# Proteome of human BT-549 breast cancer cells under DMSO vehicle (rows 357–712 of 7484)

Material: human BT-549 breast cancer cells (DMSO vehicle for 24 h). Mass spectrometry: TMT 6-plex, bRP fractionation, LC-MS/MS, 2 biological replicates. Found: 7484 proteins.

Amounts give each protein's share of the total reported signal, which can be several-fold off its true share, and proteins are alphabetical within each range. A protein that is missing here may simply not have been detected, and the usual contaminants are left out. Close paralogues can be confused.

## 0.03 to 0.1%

| gene name | protein id | description |
| --- | --- | --- |
| ABCE1 | P61221 | ATP-binding cassette sub-family E member 1 |
| ABCF1 | Q8NE71 | ATP-binding cassette sub-family F member 1 |
| ABCF2 | Q9UG63 | ATP-binding cassette sub-family F member 2 |
| ACADVL | P49748 | Very long-chain specific acyl-CoA dehydrogenase, mitochondrial |
| ACO1 | P21399 | Cytoplasmic aconitate hydratase |
| ACO2 | Q99798 | Aconitate hydratase, mitochondrial |
| ACOT7 | O00154 | Cytosolic acyl coenzyme A thioester hydrolase |
| ACSL3 | O95573 | Fatty acid CoA ligase Acsl3 |
| ACSL4 | O60488 | Long-chain-fatty-acid--CoA ligase 4 |
| ACTR1A | P61163 | Alpha-centractin |
| ACTR2 | P61160 | Actin-related protein 2 |
| ACTR3 | P61158 | Actin-related protein 3 |
| ADH5 | P11766 | Alcohol dehydrogenase class-3 |
| ADK | P55263 | Adenosine kinase |
| ADNP | Q9H2P0 | Activity-dependent neuroprotector homeobox protein |
| AFG3L2 | Q9Y4W6 | Mitochondrial inner membrane m-AAA protease component AFG3L2 |
| AHCYL2 | Q96HN2 | Adenosylhomocysteinase 3 |
| AIFM1 | O95831 | Apoptosis-inducing factor 1, mitochondrial |
| AK2 | P54819 | Adenylate kinase 2, mitochondrial |
| AKAP11 | Q9UKA4 | A-kinase anchor protein 11 |
| AKAP9 | Q99996 | A-kinase anchor protein 9 |
| ANKFY1 | Q9P2R3 | Rabankyrin-5 |
| ANP32B | Q92688 | Acidic leucine-rich nuclear phosphoprotein 32 family member B |
| AP2A1 | O95782 | AP-2 complex subunit alpha-1 |
| AP3D1 | O14617 | AP-3 complex subunit delta-1 |
| APEH | P13798 | Acylamino-acid-releasing enzyme |
| APEX1 | P27695 | DNA repair nuclease/redox regulator APEX1 |
| APMAP | Q9HDC9 | Adipocyte plasma membrane-associated protein |
| ARCN1 | P48444 | Coatomer subunit delta |
| ARFGEF1 | Q9Y6D6 | Brefeldin A-inhibited guanine nucleotide-exchange protein 1 |
| ARHGDIA | P52565 | Rho GDP-dissociation inhibitor 1 |
| ARHGEF2 | Q92974 | Rho guanine nucleotide exchange factor 2 |
| ARID1A | O14497 | AT-rich interactive domain-containing protein 1A |
| ARPC2 | O15144 | Actin-related protein 2/3 complex subunit 2 |
| ASPH | Q12797 | Aspartyl/asparaginyl beta-hydroxylase |
| ATAD3B | Q5T9A4 | ATPase family AAA domain-containing protein 3B |
| ATIC | P31939 | Bifunctional purine biosynthesis protein ATIC |
| ATL3 | Q6DD88 | Atlastin-3 |
| ATP1A3 | P13637 | Sodium/potassium-transporting ATPase subunit alpha-3 |
| ATP2B1 | P20020 | Plasma membrane calcium-transporting ATPase 1 |
| ATP6V1C1 | P21283 | V-type proton ATPase subunit C 1 |
| ATRX | P46100 | Transcriptional regulator ATRX |
| ATXN2L | Q8WWM7 | Ataxin-2-like protein |
| BASP1 | P80723 | Brain acid soluble protein 1 |
| BZW1 | Q7L1Q6 | eIF5-mimic protein 2 |
| CALM1 | P62158 | CALM_HUMAN Calmodulin |
| CAPN1 | P07384 | Calpain-1 catalytic subunit |
| CAPN2 | P17655 | Calpain-2 catalytic subunit |
| CAST | P20810 | Calpastatin |
| CAV1 | Q03135 | Caveolin-1 |
| CBR1 | P16152 | Carbonyl reductase [NADPH] 1 |
| CCAR1 | Q8IX12 | Cell division cycle and apoptosis regulator protein 1 |
| CCDC88A | Q3V6T2 | Girdin |
| CD44 | P16070 | CD44 antigen |
| CDC42BPA | Q5VT25 | Serine/threonine-protein kinase MRCK alpha |
| CDC5L | Q99459 | Cell division cycle 5-like protein |
| CHAMP1 | Q96JM3 | Chromosome alignment-maintaining phosphoprotein 1 |
| CHD3 | Q12873 | Chromodomain-helicase-DNA-binding protein 3 |
| CHORDC1 | Q9UHD1 | Cysteine and histidine-rich domain-containing protein 1 |
| CIT | O14578 | Citron Rho-interacting kinase |
| CKAP4 | Q07065 | Cytoskeleton-associated protein 4 |
| CLUH | O75153 | Clustered mitochondria protein homolog |
| CNN2 | Q99439 | Calponin-2 |
| CNP | P09543 | 2',3'-cyclic-nucleotide 3'-phosphodiesterase |
| COL5A1 | P20908 | Collagen alpha-1(V) chain |
| COLGALT1 | Q8NBJ5 | Procollagen galactosyltransferase 1 |
| COPB1 | P53618 | Coatomer subunit beta |
| COPG1 | Q9Y678 | Coatomer subunit gamma-1 |
| CPNE1 | Q99829 | Copine-1 |
| CPNE3 | O75131 | Copine-3 |
| CS | O75390 | Citrate synthase, mitochondrial |
| CSDE1 | O75534 | Cold shock domain-containing protein E1 |
| CSPG4 | Q6UVK1 | Chondroitin sulfate proteoglycan 4 |
| CTNND1 | O60716 | Catenin delta-1 |
| CTPS1 | P17812 | CTP synthase 1 |
| CUL2 | Q13617 | Cullin-2 |
| DBN1 | Q16643 | Drebrin |
| DDX23 | Q9BUQ8 | Probable ATP-dependent RNA helicase DDX23 |
| DDX24 | Q9GZR7 | ATP-dependent RNA helicase DDX24 |
| DDX39B | Q13838 | Spliceosome RNA helicase DDX39B |
| DEK | P35659 | Protein DEK |
| DHX15 | O43143 | ATP-dependent RNA helicase DHX15 |
| DIAPH1 | O60610 | Protein diaphanous homolog 1 |
| DIP2B | Q9P265 | Disco-interacting protein 2 homolog B |
| DKC1 | O60832 | H/ACA ribonucleoprotein complex subunit DKC1 |
| DNAJC7 | Q99615 | DnaJ homolog subfamily C member 7 |
| DOCK11 | Q5JSL3 | Dedicator of cytokinesis protein 11 |
| DOCK5 | Q9H7D0 | Dedicator of cytokinesis protein 5 |
| DPYD | Q12882 | Dihydropyrimidine dehydrogenase [NADP(+)] |
| DSTN | P60981 | Destrin |
| DYNC1LI1 | Q9Y6G9 | Cytoplasmic dynein 1 light intermediate chain 1 |
| EEF1B2 | P24534 | Elongation factor 1-beta |
| EFHD2 | Q96C19 | EF-hand domain-containing protein D2 |
| EGFR | P00533 | Epidermal growth factor receptor |
| EHD2 | Q9NZN4 | EH domain-containing protein 2 |
| EIF2S1 | P05198 | Eukaryotic translation initiation factor 2 subunit 1 |
| EIF3B | P55884 | Eukaryotic translation initiation factor 3 subunit B |
| EIF3D | O15371 | Eukaryotic translation initiation factor 3 subunit D |
| EIF3I | Q13347 | Eukaryotic translation initiation factor 3 subunit I |
| EIF4A1 | P60842 | Eukaryotic initiation factor 4A-I |
| EIF4A3 | P38919 | Eukaryotic initiation factor 4A-III |
| EIF4G2 | P78344 | Eukaryotic translation initiation factor 4 gamma 2 |
| EIF4G3 | O43432 | Eukaryotic translation initiation factor 4 gamma 3 |
| EIF5A | P63241 | Eukaryotic translation initiation factor 5A-1 |
| EMC1 | Q8N766 | ER membrane protein complex subunit 1 |
| ENO3 | P13929 | Beta-enolase |
| EPB41L2 | O43491 | Band 4.1-like protein 2 |
| EPHA2 | P29317 | Ephrin type-A receptor 2 |
| ERBIN | Q96RT1 | Erbin |
| ERP29 | P30040 | Endoplasmic reticulum resident protein 29 |
| ETFB | P38117 | Electron transfer flavoprotein subunit beta |
| FAM50A | Q14320 | Protein FAM50A |
| FARSB | Q9NSD9 | Phenylalanine--tRNA ligase beta subunit |
| FH | P07954 | Fumarate hydratase, mitochondrial |
| FKBP3 | Q00688 | Peptidyl-prolyl cis-trans isomerase FKBP3 |
| FN1 | P02751 | Fibronectin |
| GBF1 | Q92538 | Golgi-specific brefeldin A-resistance guanine nucleotide exchange factor 1 |
| GDI1 | P31150 | Rab GDP dissociation inhibitor alpha |
| GDI2 | P50395 | Rab GDP dissociation inhibitor beta |
| GLOD4 | Q9HC38 | Glyoxalase domain-containing protein 4 |
| GLS | O94925 | Glutaminase kidney isoform, mitochondrial |
| GLUD1 | P00367 | Glutamate dehydrogenase 1, mitochondrial |
| GNAI2 | P04899 | Guanine nucleotide-binding protein G(i) subunit alpha-2 |
| GNPDA1 | P46926 | Glucosamine-6-phosphate deaminase 1 |
| GOLGA3 | Q08378 | Golgin subfamily A member 3 |
| GOT2 | P00505 | Aspartate aminotransferase, mitochondrial |
| GPRIN1 | Q7Z2K8 | G protein-regulated inducer of neurite outgrowth 1 |
| GSPT1 | P15170 | Eukaryotic peptide chain release factor GTP-binding subunit ERF3A |
| GSS | P48637 | Glutathione synthetase |
| GSTO1 | P78417 | Glutathione S-transferase omega-1 |
| GSTP1 | P09211 | Glutathione S-transferase P |
| GTPBP4 | Q9BZE4 | GTP-binding protein 4 |
| H2AX | P16104 | Histone H2AX |
| H2BC20P | Q6DN03 | Putative histone H2B type 2-C |
| HADHB | P55084 | Trifunctional enzyme subunit beta, mitochondrial |
| HCFC1 | P51610 | Host cell factor 1 |
| HDGF | P51858 | Hepatoma-derived growth factor |
| HECTD1 | Q9ULT8 | E3 ubiquitin-protein ligase HECTD1 |
| HELZ2 | Q9BYK8 | 3'-5' exoribonuclease HELZ2 |
| HERC4 | Q5GLZ8 | Probable E3 ubiquitin-protein ligase HERC4 |
| HK2 | P52789 | Hexokinase-2 |
| HNRNPA1 | P09651 | Heterogeneous nuclear ribonucleoprotein A1 |
| HNRNPD | Q14103 | Heterogeneous nuclear ribonucleoprotein D0 |
| HNRNPH2 | P55795 | Heterogeneous nuclear ribonucleoprotein H2 |
| HNRNPUL1 | Q9BUJ2 | Heterogeneous nuclear ribonucleoprotein U-like protein 1 |
| HP1BP3 | Q5SSJ5 | Heterochromatin protein 1-binding protein 3 |
| HSPA4L | O95757 | Heat shock 70 kDa protein 4L |
| HSPB1 | P04792 | Heat shock protein beta-1 |
| IARS2 | Q9NSE4 | Isoleucine--tRNA ligase, mitochondrial |
| IDE | P14735 | Insulin-degrading enzyme |
| IDH1 | O75874 | Isocitrate dehydrogenase [NADP] cytoplasmic |
| IK | Q13123 | Protein Red |
| IMPDH2 | P12268 | Inosine-5'-monophosphate dehydrogenase 2 |
| ITGAV | P06756 | Integrin alpha-V |
| KARS1 | Q15046 | Lysine--tRNA ligase |
| KHDRBS1 | Q07666 | KH domain-containing, RNA-binding, signal transduction-associated protein 1 |
| KIF11 | P52732 | Kinesin-like protein KIF11 |
| KIF23 | Q02241 | Kinesin-like protein KIF23 |
| KIF4A | O95239 | Chromosome-associated kinesin KIF4A |
| KLC1 | Q07866 | Kinesin light chain 1 |
| LAP3 | P28838 | Cytosol aminopeptidase |
| LIMA1 | Q9UHB6 | LIM domain and actin-binding protein 1 |
| LMO7 | Q8WWI1 | LIM domain only protein 7 |
| LOXL2 | Q9Y4K0 | Lysyl oxidase homolog 2 |
| LRRC47 | Q8N1G4 | Leucine-rich repeat-containing protein 47 |
| LTA4H | P09960 | Leukotriene A-4 hydrolase |
| LUZP1 | Q86V48 | Leucine zipper protein 1 |
| MAP7D3 | Q8IWC1 | MAP7 domain-containing protein 3 |
| MCM2 | P49736 | DNA replication licensing factor MCM2 |
| MCM4 | P33991 | DNA replication licensing factor MCM4 |
| MCM5 | P33992 | DNA replication licensing factor MCM5 |
| MCM6 | Q14566 | DNA replication licensing factor MCM6 |
| MDH1 | P40925 | Malate dehydrogenase, cytoplasmic |
| MIA3 | Q5JRA6 | Transport and Golgi organization protein 1 homolog |
| MSH6 | P52701 | DNA mismatch repair protein Msh6 |
| MTDH | Q86UE4 | Protein LYRIC |
| MTOR | P42345 | Serine/threonine-protein kinase mTOR |
| MTREX | P42285 | Exosome RNA helicase MTR4 |
| MYBBP1A | Q9BQG0 | Myb-binding protein 1A |
| MYL12B | O14950 | Myosin regulatory light chain 12B |
| MYO9B | Q13459 | Unconventional myosin-IXb |
| NANS | Q9NR45 | N-acetylneuraminate-9-phosphate synthase |
| NARS1 | O43776 | Asparagine--tRNA ligase, cytoplasmic |
| NCAM1 | P13591 | Neural cell adhesion molecule 1 |
| NCKAP1 | Q9Y2A7 | Nck-associated protein 1 |
| NDUFS1 | P28331 | NADH-ubiquinone oxidoreductase 75 kDa subunit, mitochondrial |
| NEMF | O60524 | Ribosome quality control complex subunit NEMF |
| NKRF | O15226 | NF-kappa-B-repressing factor |
| NOMO2 | Q5JPE7 | BOS complex subunit NOMO2 |
| NOP2 | P46087 | 28S rRNA (cytosine(4447)-C(5))-methyltransferase |
| NOP56 | O00567 | Nucleolar protein 56 |
| NOP58 | Q9Y2X3 | Nucleolar protein 58 |
| NQO1 | P15559 | NAD(P)H dehydrogenase [quinone] 1 |
| NRDC | O43847 | Nardilysin |
| NUP155 | O75694 | Nuclear pore complex protein Nup155 |
| NUP214 | P35658 | Nuclear pore complex protein Nup214 |
| NUP98 | P52948 | Nuclear pore complex protein Nup98-Nup96 |
| OGA | O60502 | Protein O-GlcNAcase |
| OGDH | Q02218 | 2-oxoglutarate dehydrogenase complex component E1 |
| OPTN | Q96CV9 | Optineurin |
| P3H2 | Q8IVL5 | Prolyl 3-hydroxylase 2 |
| P4HA2 | O15460 | Prolyl 4-hydroxylase subunit alpha-2 |
| PA2G4 | Q9UQ80 | Proliferation-associated protein 2G4 |
| PAK2 | Q13177 | Serine/threonine-protein kinase PAK 2 |
| PALM2AKAP2 | Q9Y2D5 | PALM2-AKAP2 fusion protein |
| PARK7 | Q99497 | Parkinson disease protein 7 |
| PDCD11 | Q14690 | Protein RRP5 homolog |
| PDHA1 | P08559 | Pyruvate dehydrogenase E1 component subunit alpha, somatic form, mitochondrial |
| PDIA6 | Q15084 | Protein disulfide-isomerase A6 |
| PDLIM5 | Q96HC4 | PDZ and LIM domain protein 5 |
| PFAS | O15067 | Phosphoribosylformylglycinamidine synthase |
| PHB2 | Q99623 | Prohibitin-2 |
| PITPNB | P48739 | Phosphatidylinositol transfer protein beta isoform |
| PITRM1 | Q5JRX3 | Presequence protease, mitochondrial |
| PLCG1 | P19174 | 1-phosphatidylinositol 4,5-bisphosphate phosphodiesterase gamma-1 |
| PLOD2 | O00469 | Procollagen-lysine,2-oxoglutarate 5-dioxygenase 2 |
| PLOD3 | O60568 | Multifunctional procollagen lysine hydroxylase and glycosyltransferase LH3 |
| PNN | Q9H307 | Pinin |
| POLR2A | P24928 | DNA-directed RNA polymerase II subunit RPB1 |
| POLR2B | P30876 | DNA-directed RNA polymerase II subunit RPB2 |
| POR | P16435 | NADPH--cytochrome P450 reductase |
| PPA2 | Q9H2U2 | Inorganic pyrophosphatase 2, mitochondrial |
| PPFIBP1 | Q86W92 | Liprin-beta-1 |
| PPP1R12A | O14974 | Protein phosphatase 1 regulatory subunit 12A |
| PPP2R1A | P30153 | Serine/threonine-protein phosphatase 2A 65 kDa regulatory subunit A alpha isoform |
| PPP2R2A | P63151 | Serine/threonine-protein phosphatase 2A 55 kDa regulatory subunit B alpha isoform |
| PRDX2 | P32119 | Peroxiredoxin-2 |
| PRDX4 | Q13162 | Peroxiredoxin-4 |
| PREP | P48147 | Prolyl endopeptidase |
| PRPF40A | O75400 | Pre-mRNA-processing factor 40 homolog A |
| PRPF6 | O94906 | Pre-mRNA-processing factor 6 |
| PRRC2A | P48634 | Protein PRRC2A |
| PRUNE2 | Q8WUY3 | Protein prune homolog 2 |
| PSAT1 | Q9Y617 | Phosphoserine aminotransferase |
| PSMC1 | P62191 | 26S proteasome regulatory subunit 4 |
| PSMC3 | P17980 | 26S proteasome regulatory subunit 6A |
| PSMC4 | P43686 | 26S proteasome regulatory subunit 6B |
| PSMC5 | P62195 | 26S proteasome regulatory subunit 8 |
| PSMC6 | P62333 | 26S proteasome regulatory subunit 10B |
| PSMD11 | O00231 | 26S proteasome non-ATPase regulatory subunit 11 |
| PSMD12 | O00232 | 26S proteasome non-ATPase regulatory subunit 12 |
| PSMD3 | O43242 | 26S proteasome non-ATPase regulatory subunit 3 |
| PSME1 | Q06323 | Proteasome activator complex subunit 1 |
| PTK2 | Q05397 | Focal adhesion kinase 1 |
| PTPN23 | Q9H3S7 | Tyrosine-protein phosphatase non-receptor type 23 |
| PUF60 | Q9UHX1 | Poly(U)-binding-splicing factor PUF60 |
| PUM1 | Q14671 | Pumilio homolog 1 |
| QARS1 | P47897 | Glutamine--tRNA ligase |
| RAB7A | P51149 | Ras-related protein Rab-7a |
| RABEP1 | Q15276 | Rab GTPase-binding effector protein 1 |
| RABGAP1 | Q9Y3P9 | Rab GTPase-activating protein 1 |
| RAI14 | Q9P0K7 | Ankycorbin |
| RALY | Q9UKM9 | RNA-binding protein Raly |
| RBM15 | Q96T37 | RNA-binding protein 15 |
| RCC2 | Q9P258 | Protein RCC2 |
| RECQL | P46063 | ATP-dependent DNA helicase Q1 |
| ROCK2 | O75116 | Rho-associated protein kinase 2 |
| RPL10A | P62906 | Large ribosomal subunit protein uL1 |
| RPL14 | P50914 | Large ribosomal subunit protein eL14 |
| RPL17 | P18621 | Large ribosomal subunit protein uL22 |
| RPL21 | P46778 | Large ribosomal subunit protein eL21 |
| RPL23A | P62750 | Large ribosomal subunit protein uL23 |
| RPL24 | P83731 | Large ribosomal subunit protein eL24 |
| RPL28 | P46779 | Large ribosomal subunit protein eL28 |
| RPL35A | P18077 | Large ribosomal subunit protein eL33 |
| RPL6 | Q02878 | Large ribosomal subunit protein eL6 |
| RPL7 | P18124 | Large ribosomal subunit protein uL30 |
| RPL7A | P62424 | Large ribosomal subunit protein eL8 |
| RPL8 | P62917 | Large ribosomal subunit protein uL2 |
| RPLP0 | P05388 | Large ribosomal subunit protein uL10 |
| RPS10 | P46783 | Small ribosomal subunit protein eS10 |
| RPS11 | P62280 | Small ribosomal subunit protein uS17 |
| RPS13 | P62277 | Small ribosomal subunit protein uS15 |
| RPS16 | P62249 | Small ribosomal subunit protein uS9 |
| RPS18 | P62269 | Small ribosomal subunit protein uS13 |
| RPS19 | P39019 | Small ribosomal subunit protein eS19 |
| RPS6 | P62753 | Small ribosomal subunit protein eS6 |
| RPS8 | P62241 | Small ribosomal subunit protein eS8 |
| RPS9 | P46781 | Small ribosomal subunit protein uS4 |
| RTCB | Q9Y3I0 | RNA-splicing ligase RtcB homolog |
| RUVBL1 | Q9Y265 | RuvB-like 1 |
| RUVBL2 | Q9Y230 | RuvB-like 2 |
| SAFB2 | Q14151 | Scaffold attachment factor B2 |
| SARS1 | P49591 | Serine--tRNA ligase, cytoplasmic |
| SCP2 | P22307 | Sterol carrier protein 2 |
| SCRIB | Q14160 | Protein scribble homolog |
| SDHA | P31040 | Succinate dehydrogenase [ubiquinone] flavoprotein subunit, mitochondrial |
| SDHB | P21912 | Succinate dehydrogenase [ubiquinone] iron-sulfur subunit, mitochondrial |
| SEC16A | O15027 | Protein transport protein Sec16A |
| SEC31A | O94979 | Protein transport protein Sec31A |
| SEPTIN2 | Q15019 | Septin-2 |
| SEPTIN7 | Q16181 | Septin-7 |
| SEPTIN9 | Q9UHD8 | Septin-9 |
| SF3A1 | Q15459 | Splicing factor 3A subunit 1 |
| SF3A3 | Q12874 | Splicing factor 3A subunit 3 |
| SH3PXD2B | A1X283 | SH3 and PX domain-containing protein 2B |
| SHMT2 | P34897 | Serine hydroxymethyltransferase, mitochondrial |
| SKIC3 | Q6PGP7 | Superkiller complex protein 3 |
| SLC25A3 | Q00325 | Solute carrier family 25 member 3 |
| SLC25A5 | P05141 | ADP/ATP translocase 2 |
| SMARCA4 | P51532 | SWI/SNF-related matrix-associated actin-dependent regulator of chromatin subfamily A member 4 |
| SMARCA5 | O60264 | SWI/SNF-related matrix-associated actin-dependent regulator of chromatin subfamily A member 5 |
| SMARCC2 | Q8TAQ2 | SWI/SNF complex subunit SMARCC2 |
| SNRNP70 | P08621 | U1 small nuclear ribonucleoprotein 70 kDa |
| SNX2 | O60749 | Sorting nexin-2 |
| SON | P18583 | Protein SON |
| SPAG9 | O60271 | C-Jun-amino-terminal kinase-interacting protein 4 |
| SPART | Q8N0X7 | Spartin |
| SRP68 | Q9UHB9 | Signal recognition particle subunit SRP68 |
| SRP72 | O76094 | Signal recognition particle subunit SRP72 |
| SRRM2 | Q9UQ35 | Serine/arginine repetitive matrix protein 2 |
| SRRT | Q9BXP5 | Serrate RNA effector molecule homolog |
| ST13 | P50502 | Hsc70-interacting protein |
| STAT1 | P42224 | Signal transducer and activator of transcription 1-alpha/beta |
| STAT3 | P40763 | Signal transducer and activator of transcription 3 |
| STAU1 | O95793 | Double-stranded RNA-binding protein Staufen homolog 1 |
| STOML2 | Q9UJZ1 | Stomatin-like protein 2, mitochondrial |
| SUB1 | P53999 | Activated RNA polymerase II transcriptional coactivator p15 |
| SUPT6H | Q7KZ85 | Transcription elongation factor SPT6 |
| SVIL | O95425 | Supervillin |
| SYNCRIP | O60506 | Heterogeneous nuclear ribonucleoprotein Q |
| SYNM | O15061 | Synemin |
| TAF15 | Q92804 | TATA-binding protein-associated factor 2N |
| TALDO1 | P37837 | Transaldolase |
| TARS1 | P26639 | Threonine--tRNA ligase 1, cytoplasmic |
| THOC2 | Q8NI27 | THO complex subunit 2 |
| THOP1 | P52888 | Thimet oligopeptidase |
| TJP2 | Q9UDY2 | Tight junction protein 2 |
| TMF1 | P82094 | TATA element modulatory factor |
| TNKS1BP1 | Q9C0C2 | 182 kDa tankyrase-1-binding protein |
| TRMT10C | Q7L0Y3 | tRNA methyltransferase 10 homolog C |
| TXLNA | P40222 | Alpha-taxilin |
| TXNDC5 | Q8NBS9 | Thioredoxin domain-containing protein 5 |
| TXNRD1 | Q16881 | Thioredoxin reductase 1, cytoplasmic |
| U2SURP | O15042 | U2 snRNP-associated SURP motif-containing protein |
| UBA2 | Q9UBT2 | SUMO-activating enzyme subunit 2 |
| UBA6 | A0AVT1 | Ubiquitin-like modifier-activating enzyme 6 |
| UBAP2L | Q14157 | Ubiquitin-associated protein 2-like |
| UBE2V2 | Q15819 | Ubiquitin-conjugating enzyme E2 variant 2 |
| UBTF | P17480 | Nucleolar transcription factor 1 |
| UCHL1 | P09936 | Ubiquitin carboxyl-terminal hydrolase isozyme L1 |
| UGDH | O60701 | UDP-glucose 6-dehydrogenase |
| UGGT1 | Q9NYU2 | UDP-glucose:glycoprotein glucosyltransferase 1 |
| UGP2 | Q16851 | UTP--glucose-1-phosphate uridylyltransferase |
| UNC45A | Q9H3U1 | Protein unc-45 homolog A |
| UPF1 | Q92900 | Regulator of nonsense transcripts 1 |
| UQCRC2 | P22695 | Cytochrome b-c1 complex subunit 2, mitochondrial |
| USP14 | P54578 | Ubiquitin carboxyl-terminal hydrolase 14 |
| USP7 | Q93009 | Ubiquitin carboxyl-terminal hydrolase 7 |
| VARS1 | P26640 | Valine--tRNA ligase |
| VBP1 | P61758 | Prefoldin subunit 3 |
| VPS35 | Q96QK1 | Vacuolar protein sorting-associated protein 35 |
| WARS1 | P23381 | Tryptophan--tRNA ligase, cytoplasmic |
| XPO1 | O14980 | Exportin-1 |
| YWHAB | P31946 | 14-3-3 protein beta/alpha |
| YWHAQ | P27348 | 14-3-3 protein theta |